Vanilloloside

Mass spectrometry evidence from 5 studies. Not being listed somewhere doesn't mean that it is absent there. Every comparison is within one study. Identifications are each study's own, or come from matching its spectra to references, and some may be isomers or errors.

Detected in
• blood plasma (Homo sapiens)  2 studies
• fruit (Eriobotrya japonica)  1 study
• fruit (Prunus armeniaca)  1 study
• flag leaf (Triticum aestivum)  1 study

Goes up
• cranberry juice vs baseline — blood plasma of healthy young women — 60x (n=17)
• cranberry juice vs apple juice — blood plasma of healthy young women — 52x (n=17)
• high temperature vs control temperature, 7 days — flag leaves of stay-green bread wheat genotype — 2.3x (n=6)
• high temperature vs control temperature, 10 days — flag leaves of stay-green bread wheat genotype — 1.9x (n=6)